STX12, Syntaxin 12, Chlorocebus sabaeus

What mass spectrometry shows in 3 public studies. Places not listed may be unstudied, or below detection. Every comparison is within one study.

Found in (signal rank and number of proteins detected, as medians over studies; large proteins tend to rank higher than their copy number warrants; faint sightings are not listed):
- COS-7 cells	#2000 of 7900 (1 study)
- Vero E6 cells (Chlorocebus sabaeus with Severe acute respiratory syndrome coronavirus 2)	#3000 of 5300 (2 studies, 2500 to 3400)
- Vero E6 cells	#3800 of 6100 (1 study)